## Oryza sativa OsJ_05928 – RRM domain-containing protein [B9F4C0]

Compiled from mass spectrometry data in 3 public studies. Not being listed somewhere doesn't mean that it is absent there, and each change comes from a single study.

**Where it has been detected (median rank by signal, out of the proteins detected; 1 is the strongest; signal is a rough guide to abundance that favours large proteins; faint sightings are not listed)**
• cultured cells [rank 350 of 1900 (1 study)]
• leaf [rank 2600 of 7700 (2 studies, 2300 to 2800)]
• seed [rank 2800 of 6000 (1 study)]